== Maneal – Mannosidase, endo-alpha-like, Rattus norvegicus ==

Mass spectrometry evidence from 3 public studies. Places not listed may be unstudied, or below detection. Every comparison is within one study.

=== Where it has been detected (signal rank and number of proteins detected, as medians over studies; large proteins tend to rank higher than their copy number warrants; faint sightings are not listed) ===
  INS-1 cells; #3100 of 5000 (1 study)
  cultured neuronal cells; #3800 of 6300 (1 study)
  INS-1E cells; #6200 of 10000 (1 study)